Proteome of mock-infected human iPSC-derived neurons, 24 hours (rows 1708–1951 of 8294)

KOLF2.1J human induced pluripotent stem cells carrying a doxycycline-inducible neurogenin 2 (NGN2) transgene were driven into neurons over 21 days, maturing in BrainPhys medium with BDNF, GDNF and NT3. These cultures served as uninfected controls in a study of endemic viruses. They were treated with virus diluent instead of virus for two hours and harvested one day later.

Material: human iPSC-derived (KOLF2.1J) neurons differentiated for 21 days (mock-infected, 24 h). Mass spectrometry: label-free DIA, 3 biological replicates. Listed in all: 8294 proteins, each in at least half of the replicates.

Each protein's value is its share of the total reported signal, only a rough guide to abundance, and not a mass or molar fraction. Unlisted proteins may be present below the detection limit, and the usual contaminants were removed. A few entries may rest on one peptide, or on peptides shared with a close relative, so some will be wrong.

Gene	Accession	Protein name	Abundance (ppm)
MFN2	O95140	Mitofusin-2	58
PTPN11	Q06124	Tyrosine-protein phosphatase non-receptor type 11	58
STX12	Q86Y82	Syntaxin-12	58
TSG101	Q99816	Tumor susceptibility gene 101 protein	58
HDLBP	Q00341	Vigilin	58
AGPS	O00116	Alkyldihydroxyacetonephosphate synthase, peroxisomal	58
EIF2B1	Q14232	Translation initiation factor eIF2B subunit alpha	58
EIF5B	O60841	Eukaryotic translation initiation factor 5B	58
APLP2	Q06481	Amyloid beta precursor like protein 2	58
VCPIP1	Q96JH7	Deubiquitinating protein VCPIP1	58
LGALS3BP	Q08380	Galectin-3-binding protein	58
XPO7	Q9UIA9	Exportin-7	58
MRPL58	Q14197	Large ribosomal subunit protein mL62	58
TSFM	P43897	Elongation factor Ts, mitochondrial	58
VPS18	Q9P253	Vacuolar protein sorting-associated protein 18 homolog	58
PGP	A6NDG6	Glycerol-3-phosphate phosphatase	57
RER1	O15258	Protein RER1	57
EXOC2	Q96KP1	Exocyst complex component 2	57
DNAJB1	P25685	DnaJ homolog subfamily B member 1	57
LSM3	P62310	U6 snRNA-associated Sm-like protein LSm3	57
GSDME	O60443	Gasdermin-E	57
AMPH	P49418	Amphiphysin	57
TP53I11	O14683	Tumor protein p53-inducible protein 11	57
VAPB	O95292	Vesicle-associated membrane protein-associated protein B/C	57
RAB12	Q6IQ22	Ras-related protein Rab-12	57
MAP7D1	Q3KQU3	MAP7 domain-containing protein 1	57
BIN1	O00499	Myc box-dependent-interacting protein 1	57
GPRIN1	Q7Z2K8	G protein-regulated inducer of neurite outgrowth 1	57
ALDH1B1	P30837	Aldehyde dehydrogenase X, mitochondrial	57
PAK3	O75914	Serine/threonine-protein kinase PAK 3	57
ME1	P48163	NADP-dependent malic enzyme	57
IST1	P53990	IST1 homolog	57
ATL2	Q8NHH9	Atlastin-2	57
KATNAL1	Q9BW62	Katanin p60 ATPase-containing subunit A-like 1	57
HGS	O14964	Hepatocyte growth factor-regulated tyrosine kinase substrate	57
NAXD	Q8IW45	ATP-dependent (S)-NAD(P)H-hydrate dehydratase	57
NASP	P49321	Nuclear autoantigenic sperm protein	57
SRRM2	Q9UQ35	Serine/arginine repetitive matrix protein 2	57
NDUFB4	O95168	NADH dehydrogenase [ubiquinone] 1 beta subcomplex subunit 4	57
ILVBL	A1L0T0	2-hydroxyacyl-CoA lyase 2	57
EXOC3	O60645	Exocyst complex component 3	56
SCFD1	Q8WVM8	Sec1 family domain-containing protein 1	56
FAM171A2	A8MVW0	Protein FAM171A2	56
TBCD	Q9BTW9	Tubulin-specific chaperone D	56
CASTOR2	A6NHX0	Cytosolic arginine sensor for mTORC1 subunit 2	56
AASS	Q9UDR5	Alpha-aminoadipic semialdehyde synthase, mitochondrial	56
PDE12	Q6L8Q7	2',5'-phosphodiesterase 12	56
MPC2	O95563	Mitochondrial pyruvate carrier 2	56
CSNK1E	P49674	Casein kinase I isoform epsilon	56
BCAT2	O15382	Branched-chain-amino-acid aminotransferase, mitochondrial	56
PPM1B	O75688	Protein phosphatase 1B	56
PKN1	Q16512	Serine/threonine-protein kinase N1	56
AP3S1	Q92572	AP-3 complex subunit sigma-1	56
STK39	Q9UEW8	STE20/SPS1-related proline-alanine-rich protein kinase	56
DMXL2	Q8TDJ6	DmX-like protein 2	56
PHF5A	Q7RTV0	PHD finger-like domain-containing protein 5A	56
FUBP1	Q96AE4	Far upstream element-binding protein 1	56
PRPF6	O94906	Pre-mRNA-processing factor 6	56
FXR2	P51116	RNA-binding protein FXR2	56
RAB3GAP1	Q15042	Rab3 GTPase-activating protein catalytic subunit	56
UBR4	Q5T4S7	E3 ubiquitin-protein ligase UBR4	55
RUNDC3A	Q59EK9	RUN domain-containing protein 3A	55
RAB11FIP2	Q7L804	Rab11 family-interacting protein 2	55
BMP2K/AAK1	Q9NSY1	BMP-2-inducible protein kinase	55
GPAA1	O43292	GPI-anchor transamidase component GPAA1	55
XPO5	Q9HAV4	Exportin-5	55
MINDY3	Q9H8M7	Ubiquitin carboxyl-terminal hydrolase MINDY-3	55
PRPF40A	O75400	Pre-mRNA-processing factor 40 homolog A	55
ARHGAP22	Q7Z5H3	Rho GTPase-activating protein 22	55
CBS	P35520	Cystathionine beta-synthase	55
AGPAT4	Q9NRZ5	1-acyl-sn-glycerol-3-phosphate acyltransferase delta	55
AGFG1	P52594	Arf-GAP domain and FG repeat-containing protein 1	55
ANGPTL1/ANGPTL2	O95841	Angiopoietin-related protein 1	55
KLC2	Q9H0B6	Kinesin light chain 2	55
MSH2	P43246	DNA mismatch repair protein Msh2	54
EIF3K	Q9UBQ5	Eukaryotic translation initiation factor 3 subunit K	54
PRUNE1	Q86TP1	Exopolyphosphatase PRUNE1	54
C8orf82	Q6P1X6	UPF0598 protein C8orf82	54
SGIP1	Q9BQI5	SH3-containing GRB2-like protein 3-interacting protein 1	54
HMGB2	P26583	High mobility group protein B2	54
SPRYD4	Q8WW59	SPRY domain-containing protein 4	54
UBE2Z	Q9H832	Ubiquitin-conjugating enzyme E2 Z	54
ACSL1	P33121	Long-chain-fatty-acid--CoA ligase 1	54
KTN1	Q86UP2	Kinectin	54
MRPL40	Q9NQ50	Large ribosomal subunit protein mL40	54
CNTN2	Q02246	Contactin-2	54
PACSIN2	Q9UNF0	Protein kinase C and casein kinase substrate in neurons protein 2	54
LLGL1	Q15334	Lethal(2) giant larvae protein homolog 1	54
GET4	Q7L5D6	Golgi to ER traffic protein 4 homolog	54
ROBO2	Q9HCK4	Roundabout homolog 2	54
TNPO3	Q9Y5L0	Transportin-3	54
ELMO2	Q96JJ3	Engulfment and cell motility protein 2	54
PPOX	P50336	Protoporphyrinogen oxidase	54
SCD5	Q86SK9	Stearoyl-CoA desaturase 5	54
UBE2Q1	Q7Z7E8	Ubiquitin-conjugating enzyme E2 Q1	54
MAIP1	Q8WWC4	m-AAA protease-interacting protein 1, mitochondrial	54
GRK3/GRK2	P35626	G protein-coupled receptor kinase 3	54
POLDIP2	Q9Y2S7	Polymerase delta-interacting protein 2	54
SPECC1L	Q69YQ0	Cytospin-A	54
SMARCB1	Q12824	SWI/SNF-related matrix-associated actin-dependent regulator of chromatin subfamily B member 1	54
CNIH4	Q9P003	Protein cornichon homolog 4	54
KIF3B	O15066	Kinesin-like protein KIF3B	54
NDUFB3	O43676	NADH dehydrogenase [ubiquinone] 1 beta subcomplex subunit 3	54
SF3B6	Q9Y3B4	Splicing factor 3B subunit 6	54
NUMBL	Q9Y6R0	Numb-like protein	54
MTHFD1L	Q6UB35	Monofunctional C1-tetrahydrofolate synthase, mitochondrial	53
JAGN1	Q8N5M9	Protein jagunal homolog 1	53
RAP1A	P62834	Ras-related protein Rap-1A	53
CHD2	O14647	Chromodomain-helicase-DNA-binding protein 2	53
HARS2	P49590	Histidine--tRNA ligase, mitochondrial	53
DLG4	P78352	Disks large homolog 4	53
ETHE1	O95571	Persulfide dioxygenase ETHE1, mitochondrial	53
SNX18	Q96RF0	Sorting nexin-18	53
STRN4	Q9NRL3	Striatin-4	53
CDS2	O95674	Phosphatidate cytidylyltransferase 2	53
ECPAS	Q5VYK3	Proteasome adapter and scaffold protein ECM29	53
NCK2	O43639	Cytoplasmic protein NCK2	53
COX7C	P15954	Cytochrome c oxidase subunit 7C, mitochondrial	53
AGAP3	Q96P47	Arf-GAP with GTPase, ANK repeat and PH domain-containing protein 3	53
STAU1	O95793	Double-stranded RNA-binding protein Staufen homolog 1	53
PGM1	P36871	Phosphoglucomutase-1	53
MAPK8IP3	Q9UPT6	C-Jun-amino-terminal kinase-interacting protein 3	53
NIF3L1	Q9GZT8	NIF3-like protein 1	53
IVD	P26440	Isovaleryl-CoA dehydrogenase, mitochondrial	53
FHL1	Q13642	Four and a half LIM domains protein 1	53
NOLC1	Q14978	Nucleolar and coiled-body phosphoprotein 1	53
COPG1	Q9Y678	Coatomer subunit gamma-1	53
CARS2	Q9HA77	Probable cysteine--tRNA ligase, mitochondrial	53
BRAF	P15056	Serine/threonine-protein kinase B-raf	53
AKT1	P31749	RAC-alpha serine/threonine-protein kinase	53
NUP93	Q8N1F7	Nuclear pore complex protein Nup93	53
DIP2C	Q9Y2E4	Disco-interacting protein 2 homolog C	53
HMGN2/HMGN4	P05204	Non-histone chromosomal protein HMG-17	53
TRIM46	Q7Z4K8	Tripartite motif-containing protein 46	53
EDF1	O60869	Endothelial differentiation-related factor 1	53
BAG6	P46379	Large proline-rich protein BAG6	53
ARRB1	P49407	Beta-arrestin-1	53
PPCS	Q9HAB8	Phosphopantothenate--cysteine ligase	53
IGLON5	A6NGN9	IgLON family member 5	53
LUC7L	Q9NQ29	Putative RNA-binding protein Luc7-like 1	53
KCTD16/KCTD12	Q68DU8	BTB/POZ domain-containing protein KCTD16	52
GIT1	Q9Y2X7	ARF GTPase-activating protein GIT1	52
ANP32E	Q9BTT0	Acidic leucine-rich nuclear phosphoprotein 32 family member E	52
DIS3L2	Q8IYB7	DIS3-like exonuclease 2	52
EXOC5	O00471	Exocyst complex component 5	52
BPNT1	O95861	3'(2'),5'-bisphosphate nucleotidase 1	52
PICALM	Q13492	Phosphatidylinositol-binding clathrin assembly protein	52
VAMP2	P63027	Vesicle-associated membrane protein 2	52
DDX18	Q9NVP1	ATP-dependent RNA helicase DDX18	52
PHPT1	Q9NRX4	14 kDa phosphohistidine phosphatase	52
RABIF	P47224	Guanine nucleotide exchange factor MSS4	52
UMPS	P11172	Uridine 5'-monophosphate synthase	52
ABCE1	P61221	ATP-binding cassette sub-family E member 1	52
RASA1	P20936	Ras GTPase-activating protein 1	52
SMAD1/SMAD9	Q15797	Mothers against decapentaplegic homolog 1	52
NDUFB5	O43674	NADH dehydrogenase [ubiquinone] 1 beta subcomplex subunit 5, mitochondrial	52
CLCN6	P51797	H(+)/Cl(-) exchange transporter 6	52
FSD1L	Q9BXM9	FSD1-like protein	52
FTO	Q9C0B1	Alpha-ketoglutarate-dependent dioxygenase FTO	52
SEMA4D	Q92854	Semaphorin-4D	52
DCAF7	P61962	DDB1- and CUL4-associated factor 7	51
SRP72	O76094	Signal recognition particle subunit SRP72	51
INPP1	P49441	Inositol polyphosphate 1-phosphatase	51
PHF24	Q9UPV7	PHD finger protein 24	51
NPC2	P61916	NPC intracellular cholesterol transporter 2	51
ANXA6	P08133	Annexin A6	51
WNK2	Q9Y3S1	Serine/threonine-protein kinase WNK2	51
CLTCL1	P53675	Clathrin heavy chain 2	51
ACSS2	Q9NR19	Acetyl-coenzyme A synthetase, cytoplasmic	51
EXOC7	Q9UPT5	Exocyst complex component 7	51
SRPRB	Q9Y5M8	Signal recognition particle receptor subunit beta	51
NIT2	Q9NQR4	Omega-amidase NIT2	51
ARR3	P36575	Arrestin-C	51
CD276	Q5ZPR3	CD276 antigen	51
PPP1CC	P36873	Serine/threonine-protein phosphatase PP1-gamma catalytic subunit	51
CPT2	P23786	Carnitine O-palmitoyltransferase 2, mitochondrial	51
RBM12	Q9NTZ6	RNA-binding protein 12	51
MRPL37	Q9BZE1	Large ribosomal subunit protein mL37	51
PIP5K1C	O60331	Phosphatidylinositol 4-phosphate 5-kinase type-1 gamma	51
CBX3	Q13185	Chromobox protein homolog 3	51
TMED5	Q9Y3A6	Transmembrane emp24 domain-containing protein 5	51
MRPS34	P82930	Small ribosomal subunit protein mS34	51
DUT	P33316	Deoxyuridine 5'-triphosphate nucleotidohydrolase, mitochondrial	51
CELF3/CELF4	Q5SZQ8	CUGBP Elav-like family member 3	50
SLC12A2	P55011	Solute carrier family 12 member 2	50
UNC119B/UNC119	A6NIH7	Protein unc-119 homolog B	50
GFM1	Q96RP9	Elongation factor G, mitochondrial	50
CCDC6	Q16204	Coiled-coil domain-containing protein 6	50
PPM1G	O15355	Protein phosphatase 1G	50
ABCF1	Q8NE71	ATP-binding cassette sub-family F member 1	50
EIF2B4	Q9UI10	Translation initiation factor eIF2B subunit delta	50
TPM3	P06753	Tropomyosin alpha-3 chain	50
PMPCB	O75439	Mitochondrial-processing peptidase subunit beta	50
FLNA	P21333	Filamin-A	50
SRGAP3	O43295	SLIT-ROBO Rho GTPase-activating protein 3	50
VPS33A	Q96AX1	Vacuolar protein sorting-associated protein 33A	50
STUB1	Q9UNE7	E3 ubiquitin-protein ligase CHIP	50
FKBP8	Q14318	Peptidyl-prolyl cis-trans isomerase FKBP8	50
PPP1R9B	Q96SB3	Neurabin-2	50
MRPL1	Q9BYD6	Large ribosomal subunit protein uL1m	50
RHBDD2	Q6NTF9	Rhomboid domain-containing protein 2	50
TPPP3	Q9BW30	Tubulin polymerization-promoting protein family member 3	50
STRN3	Q13033	Striatin-3	50
ATXN7L3B	Q96GX2	Ataxin-7-like protein 3B	50
PCK2	Q16822	Phosphoenolpyruvate carboxykinase [GTP], mitochondrial	50
C11orf68	Q9H3H3	UPF0696 protein C11orf68	50
RETREG3	Q86VR2	Reticulophagy regulator 3	50
VIPAS39	Q9H9C1	Spermatogenesis-defective protein 39 homolog	50
ITFG1	Q8TB96	T-cell immunomodulatory protein	50
PMPCA	Q10713	Mitochondrial-processing peptidase subunit alpha	50
TRIM71	Q2Q1W2	E3 ubiquitin-protein ligase TRIM71	50
AGL	P35573	Glycogen debranching enzyme	49
DHX36	Q9H2U1	ATP-dependent DNA/RNA helicase DHX36	49
SF3A2	Q15428	Splicing factor 3A subunit 2	49
ADGRG1	Q9Y653	Adhesion G-protein coupled receptor G1	49
NCALD	P61601	Neurocalcin-delta	49
TM9SF4	Q92544	Transmembrane 9 superfamily member 4	49
SCP2	P22307	Sterol carrier protein 2	49
SNRNP40	Q96DI7	U5 small nuclear ribonucleoprotein 40 kDa protein	49
THSD7A	Q9UPZ6	Thrombospondin type-1 domain-containing protein 7A	49
USP11	P51784	Ubiquitin carboxyl-terminal hydrolase 11	49
VPS11	Q9H270	Vacuolar protein sorting-associated protein 11 homolog	49
EI24	O14681	Etoposide-induced protein 2.4 homolog	49
TACC2	O95359	Transforming acidic coiled-coil-containing protein 2	49
SLC22A17	Q8WUG5	Solute carrier family 22 member 17	49
GLS2	Q9UI32	Glutaminase liver isoform, mitochondrial	49
EML1	O00423	Echinoderm microtubule-associated protein-like 1	49
ACOT1/ACOT2	Q86TX2	Acyl-coenzyme A thioesterase 1	49
TMED8	Q6PL24	Protein TMED8	49
SLC1A2	P43004	Excitatory amino acid transporter 2	49
RAB22A/RAB31	Q9UL26	Ras-related protein Rab-22A	49
JUP	P14923	Junction plakoglobin	49
XPR1	Q9UBH6	Solute carrier family 53 member 1	49
ADRM1	Q16186	Proteasomal ubiquitin receptor ADRM1	49
CHLSN	Q9BRJ6	Protein cholesin	49
VPS36	Q86VN1	Vacuolar protein-sorting-associated protein 36	49
ABLIM1	O14639	Actin-binding LIM protein 1	49
MOB4	Q9Y3A3	MOB-like protein phocein	49
SLC27A4	Q6P1M0	Long-chain fatty acid transport protein 4	49
CAMKK2	Q96RR4	Calcium/calmodulin-dependent protein kinase kinase 2	49
DIAPH1	O60610	Protein diaphanous homolog 1	49
MRPL19	P49406	Large ribosomal subunit protein bL19m	49
SKIC8	Q9GZS3	Superkiller complex protein 8	49
SMAD3/SMAD2	P84022	Mothers against decapentaplegic homolog 3	49